Protein content of human HAP1 cells treated with DMSO vehicle for 6 hours (1 to 250 of 6256)

HAP1 is a near-haploid human cell line derived from the chronic myeloid leukemia line KBM-7 and is widely used for genetic screens. Here HAP1 cells were exposed to DMSO vehicle for 6 hours and lysed whole for label-free data-independent proteomics, as a reference for treatment with a NUDT5 degrader.

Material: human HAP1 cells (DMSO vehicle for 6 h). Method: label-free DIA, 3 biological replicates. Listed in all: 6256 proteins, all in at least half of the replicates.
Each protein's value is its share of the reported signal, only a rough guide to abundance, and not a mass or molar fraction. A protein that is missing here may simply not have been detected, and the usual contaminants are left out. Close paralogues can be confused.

Symbol	Description	Share (ppm)
H4C1	Histone H4	41000
H2AX	Histone H2AX	40000
HSP90AA2P/HSP90AB1/HSP90AB2P/…	Heat shock protein HSP 90-alpha A2	14000
ACTG1/ACTB	Actin, cytoplasmic 2	13000
H3-7/H3-4/H3-3A/…	Histone H3-7	11000
TUBA1A/TUBA4A/TUBAL3/…	Tubulin alpha-1A chain	9600
H3-4/H3-3A/H3C15/…	Histone H3.1t	8600
HSPA8	Heat shock cognate 71 kDa protein	7800
H2BC4/H2BC11/H2BC12/…	Histone H2B type 1-C/E/F/G/I	7200
RPS27A	Ubiquitin-ribosomal protein eS31 fusion protein	7100
TUBB4A/TUBB/TUBB4B	Tubulin beta-4A chain	6700
GAPDH	Glyceraldehyde-3-phosphate dehydrogenase	6700
PKM	Pyruvate kinase PKM	6400
HSP90AA1	Heat shock protein HSP 90-alpha	5700
HNRNPA1	Heterogeneous nuclear ribonucleoprotein A1	5600
HSPE1	10 kDa heat shock protein, mitochondrial	4600
EEF1A1P5/EEF1A1	Putative elongation factor 1-alpha-like 3	4600
ENO1	Alpha-enolase	4500
EEF2	Elongation factor 2	4400
PPIA	Peptidyl-prolyl cis-trans isomerase A	4400
NPM1	Nucleophosmin	3900
HNRNPA2B1	Heterogeneous nuclear ribonucleoproteins A2/B1	3900
HSPD1	60 kDa heat shock protein, mitochondrial	3600
RPS3	Small ribosomal subunit protein uS3	3600
HNRNPC	Heterogeneous nuclear ribonucleoproteins C1/C2	3500
PFN1	Profilin-1	3100
PRDX1	Peroxiredoxin-1	2800
PGK1	Phosphoglycerate kinase 1	2800
LDHB	L-lactate dehydrogenase B chain	2700
RACK1	Small ribosomal subunit protein RACK1	2700
HSPB1	Heat shock protein beta-1	2700
LDHA	L-lactate dehydrogenase A chain	2700
EIF4A1	Eukaryotic initiation factor 4A-I	2700
RAN	GTP-binding nuclear protein Ran	2600
NCL	Nucleolin	2600
PPIB	Peptidyl-prolyl cis-trans isomerase B	2600
GSTP1	Glutathione S-transferase P	2500
RPS18	Small ribosomal subunit protein uS13	2400
ALDOA	Fructose-bisphosphate aldolase A	2400
RPL4	Large ribosomal subunit protein uL4	2300
RPS9	Small ribosomal subunit protein uS4	2300
PRDX6	Peroxiredoxin-6	2200
RPSA	Small ribosomal subunit protein uS2	2100
HSPA9	Stress-70 protein, mitochondrial	2100
HNRNPK	Heterogeneous nuclear ribonucleoprotein K	2100
RPS8	Small ribosomal subunit protein eS8	2100
RPL22	Large ribosomal subunit protein eL22	2000
HNRNPD	Heterogeneous nuclear ribonucleoprotein D0	2000
ACTC1/ACTA1/ACTA2/…	Actin, alpha cardiac muscle 1	2000
ATP5F1A	ATP synthase F(1) complex subunit alpha, mitochondrial	2000
MIF	Macrophage migration inhibitory factor	2000
RPL23	Large ribosomal subunit protein uL14	2000
RPS4Y2/RPS4X	Small ribosomal subunit protein eS4, Y isoform 2	1900
RPL12	Large ribosomal subunit protein uL11	1900
RPS16	Small ribosomal subunit protein uS9	1900
YWHAZ	14-3-3 protein zeta/delta	1900
ANP32A/ANP32CP	Acidic leucine-rich nuclear phosphoprotein 32 family member A	1900
SLC3A2	Amino acid transporter heavy chain SLC3A2	1900
TUBA4A/TUBA1B	Tubulin alpha-4A chain	1800
RPS2	Small ribosomal subunit protein uS5	1800
HNRNPU	Heterogeneous nuclear ribonucleoprotein U	1800
SLC25A5	ADP/ATP translocase 2	1800
RPS13	Small ribosomal subunit protein uS15	1800
HNRNPA3	Heterogeneous nuclear ribonucleoprotein A3	1800
CFL1/CFL2	Cofilin-1	1800
RPL7	Large ribosomal subunit protein uL30	1800
RPS10/RPS10P5	Small ribosomal subunit protein eS10	1800
RPL6	Large ribosomal subunit protein eL6	1700
PTMA	Prothymosin alpha	1700
RPS3A	Small ribosomal subunit protein eS1	1700
ATP5F1B	ATP synthase F(1) complex subunit beta, mitochondrial	1700
TPI1	Triosephosphate isomerase	1600
RPL27	Large ribosomal subunit protein eL27	1600
SET	Protein SET	1600
H2AZ2/H2AZ1	Histone H2A.V	1600
MDH2	Malate dehydrogenase, mitochondrial	1600
RPL27A	Large ribosomal subunit protein uL15	1600
VIM	Vimentin	1600
YWHAE	14-3-3 protein epsilon	1600
RPL23A	Large ribosomal subunit protein uL23	1600
RPL13	Large ribosomal subunit protein eL13	1600
RPL34	Large ribosomal subunit protein eL34	1600
RPL8	Large ribosomal subunit protein uL2	1600
RPS25	Small ribosomal subunit protein eS25	1500
RPL35	Large ribosomal subunit protein uL29	1500
RPS23	Small ribosomal subunit protein uS12	1500
RPLP0	Large ribosomal subunit protein uL10	1500
HSP90B1	Endoplasmin	1500
DDX39B/DDX39A	Spliceosome RNA helicase DDX39B	1500
DDX5	Probable ATP-dependent RNA helicase DDX5	1500
RPS15A	Small ribosomal subunit protein uS8	1500
RPS14	Small ribosomal subunit protein uS11	1400
RPL26/RPL26L1	Large ribosomal subunit protein uL24	1400
ATP5MG	ATP synthase F(0) complex subunit g, mitochondrial	1400
CCT3	T-complex protein 1 subunit gamma	1400
ANXA2P2/ANXA2	Putative annexin A2-like protein	1400
EIF5A/EIF5AL1/EIF5A2	Eukaryotic translation initiation factor 5A-1	1400
RPS11	Small ribosomal subunit protein uS17	1300
UBA1	Ubiquitin-like modifier-activating enzyme 1	1300
NONO	Non-POU domain-containing octamer-binding protein	1300
PCBP2	Poly(rC)-binding protein 2	1300
RPL17	Large ribosomal subunit protein uL22	1300
CCT8	T-complex protein 1 subunit theta	1300
SMC3	Structural maintenance of chromosomes protein 3	1300
STIP1	Stress-induced-phosphoprotein 1	1300
RPL7A	Large ribosomal subunit protein eL8	1300
HSPA1A/HSPA1B	Heat shock 70 kDa protein 1A	1300
FUS	RNA-binding protein FUS	1300
AGO3/AGO1/AGO2	Protein argonaute-3	1300
RPS21	Small ribosomal subunit protein eS21	1300
SNRPD3	Small nuclear ribonucleoprotein Sm D3	1300
RPL32	Large ribosomal subunit protein eL32	1300
PEBP1	Phosphatidylethanolamine-binding protein 1	1300
RPS5	Small ribosomal subunit protein uS7	1300
RPL31	Large ribosomal subunit protein eL31	1200
RPS7	Small ribosomal subunit protein eS7	1200
RPL14	Large ribosomal subunit protein eL14	1200
TKT	Transketolase	1200
AHCY	Adenosylhomocysteinase	1200
HNRNPH1	Heterogeneous nuclear ribonucleoprotein H	1200
RPS6	Small ribosomal subunit protein eS6	1200
PCBP1	Poly(rC)-binding protein 1	1200
PGAM1	Phosphoglycerate mutase 1	1100
FBL	rRNA 2'-O-methyltransferase fibrillarin	1100
RPL9	Large ribosomal subunit protein uL6	1100
EEF1G	Elongation factor 1-gamma	1100
KPNA2	Importin subunit alpha-1	1100
CKB	Creatine kinase B-type	1100
RPL18	Large ribosomal subunit protein eL18	1100
UCHL1	Ubiquitin carboxyl-terminal hydrolase isozyme L1	1100
MSN	Moesin	1100
TCP1	T-complex protein 1 subunit alpha	1100
RPL11	Large ribosomal subunit protein uL5	1100
FASN	Fatty acid synthase	1100
RPL10/RPL10L	Large ribosomal subunit protein uL16	1100
CLIC1	Chloride intracellular channel protein 1	1100
SRSF3	Serine/arginine-rich splicing factor 3	1100
CALR	Calreticulin	1100
RPL10A	Large ribosomal subunit protein uL1	1000
RPL35A	Large ribosomal subunit protein eL33	1000
PABPC1/PABPC1L	Polyadenylate-binding protein 1	1000
RPL13AP3/RPL13A	Putative ribosomal protein uL13-like	1000
CCT7	T-complex protein 1 subunit eta	1000
HSPA5	Endoplasmic reticulum chaperone BiP	1000
PARK7	Parkinson disease protein 7	1000
TXNDC5	Thioredoxin domain-containing protein 5	1000
CCT4	T-complex protein 1 subunit delta	1000
RPL19	Large ribosomal subunit protein eL19	990
TRIM28	Transcription intermediary factor 1-beta	990
RPS19	Small ribosomal subunit protein eS19	990
GDI2	Rab GDP dissociation inhibitor beta	980
RAB33B	Ras-related protein Rab-33B	970
NAMPT	Nicotinamide phosphoribosyltransferase	960
ARF3/ARF1	ADP-ribosylation factor 3	950
HNRNPM	Heterogeneous nuclear ribonucleoprotein M	940
SFPQ	Splicing factor, proline- and glutamine-rich	940
ANP32B	Acidic leucine-rich nuclear phosphoprotein 32 family member B	940
CCT2	T-complex protein 1 subunit beta	940
PRDX2	Peroxiredoxin-2	930
EBP	3-beta-hydroxysteroid-Delta(8),Delta(7)-isomerase	920
TPM4	Tropomyosin alpha-4 chain	910
YBX1/YBX2/YBX3	Y-box-binding protein 1	910
RPL5	Large ribosomal subunit protein uL18	910
RPL28	Large ribosomal subunit protein eL28	890
PHB2	Prohibitin-2	890
RBBP7	Histone-binding protein RBBP7	890
SYNCRIP	Heterogeneous nuclear ribonucleoprotein Q	880
ILF2	Interleukin enhancer-binding factor 2	880
CCT6A	T-complex protein 1 subunit zeta	880
AHNAK	Neuroblast differentiation-associated protein AHNAK	870
NASP	Nuclear autoantigenic sperm protein	870
HSPH1	Heat shock protein 105 kDa	870
RPL15	Large ribosomal subunit protein eL15	870
SERBP1	SERPINE1 mRNA-binding protein 1	870
UBE2I	SUMO-conjugating enzyme UBC9	870
CCT5	T-complex protein 1 subunit epsilon	870
NUP85	Nuclear pore complex protein Nup85	860
FAU	Ubiquitin-like FUBI-ribosomal protein eS30 fusion protein	860
SRSF2	Serine/arginine-rich splicing factor 2	850
CS	Citrate synthase, mitochondrial	840
RPS28	Small ribosomal subunit protein eS28	840
EEF1D	Elongation factor 1-delta	840
UBE2N	Ubiquitin-conjugating enzyme E2 N	840
MT-CO2	Cytochrome c oxidase subunit 2	840
STMN1	Stathmin	840
KHDRBS2/KHDRBS1/KHDRBS3	KH domain-containing, RNA-binding, signal transduction-associated protein 2	840
KIF11	Kinesin-like protein KIF11	830
VCP	Transitional endoplasmic reticulum ATPase	830
XRCC6	X-ray repair cross-complementing protein 6	830
RPL3	Large ribosomal subunit protein uL3	830
PDIA3	Protein disulfide-isomerase A3	830
SNRPE	Small nuclear ribonucleoprotein E	830
SUB1	Activated RNA polymerase II transcriptional coactivator p15	830
XRCC5	X-ray repair cross-complementing protein 5	820
TALDO1	Transaldolase	810
PHGDH	D-3-phosphoglycerate dehydrogenase	810
PSMD13	26S proteasome non-ATPase regulatory subunit 13	800
RPL30	Large ribosomal subunit protein eL30	800
PAF1	RNA polymerase II-associated factor 1 homolog	800
RPL24	Large ribosomal subunit protein eL24	780
C1QBP	Complement component 1 Q subcomponent-binding protein, mitochondrial	780
PPA2	Inorganic pyrophosphatase 2, mitochondrial	770
MDH1	Malate dehydrogenase, cytoplasmic	770
NME1	Nucleoside diphosphate kinase A	760
YWHAQ	14-3-3 protein theta	760
COX4I1	Cytochrome c oxidase subunit 4 isoform 1, mitochondrial	750
RPS20	Small ribosomal subunit protein uS10	750
MTHFD1	C-1-tetrahydrofolate synthase, cytoplasmic	750
LMNB1	Lamin-B1	730
HNRNPF	Heterogeneous nuclear ribonucleoprotein F	730
ALDOC	Fructose-bisphosphate aldolase C	730
EEF1B2	Elongation factor 1-beta	730
TXN	Thioredoxin	730
SRSF7	Serine/arginine-rich splicing factor 7	720
RPS15	Small ribosomal subunit protein uS19	720
GPI	Glucose-6-phosphate isomerase	720
RPS12	Small ribosomal subunit protein eS12	720
RPL36	Large ribosomal subunit protein eL36	720
TRAP1	Heat shock protein 75 kDa, mitochondrial	720
RBMX/RBMXL1	RNA-binding motif protein, X chromosome	710
SSRP1	FACT complex subunit SSRP1	700
NACA	Nascent polypeptide-associated complex subunit alpha, muscle-specific form	700
ARHGDIA	Rho GDP-dissociation inhibitor 1	700
ARL2BP	ADP-ribosylation factor-like protein 2-binding protein	700
PTGES3	Prostaglandin E synthase 3	700
PTBP1	Polypyrimidine tract-binding protein 1	700
PAICS	Bifunctional phosphoribosylaminoimidazole carboxylase/phosphoribosylaminoimidazole succinocarboxamide synthetase	690
SRP9	Signal recognition particle 9 kDa protein	690
RPL21	Large ribosomal subunit protein eL21	690
ST13/ST13P5	Hsc70-interacting protein	680
HNRNPR	Heterogeneous nuclear ribonucleoprotein R	680
VDAC2	Non-selective voltage-gated ion channel VDAC2	670
SNRPG/SNRPGP15	Small nuclear ribonucleoprotein G	670
RGPD3/RGPD2/RGPD8/…	RanBP2-like and GRIP domain-containing protein 3	670
U2AF1	Splicing factor U2AF 35 kDa subunit	670
PSAT1	Phosphoserine aminotransferase	670
PSMA4	Proteasome subunit alpha type-4	660
ANXA5	Annexin A5	660
PTBP2	Polypyrimidine tract-binding protein 2	660
RCC2	Protein RCC2	660
FABP5	Fatty acid-binding protein 5	660
RAB7A	Ras-related protein Rab-7a	660
AHSA1	Activator of 90 kDa heat shock protein ATPase homolog 1	660
VDAC1	Non-selective voltage-gated ion channel VDAC1	660
IMPDH2	Inosine-5'-monophosphate dehydrogenase 2	660
HMGB2	High mobility group protein B2	640
TAGLN2	Transgelin-2	640
CYCS	Cytochrome c	640
DDX21	Nucleolar RNA helicase 2	640
RANBP1	Ran-specific GTPase-activating protein	640

Core histones, elongation factors, HSP90, actin, tubulin, glycolytic enzymes and ribosomal proteins dominate, as expected for rapidly dividing cultured cells. Histone H2AX appears very high, likely because peptides shared among H2A variants are grouped under this name.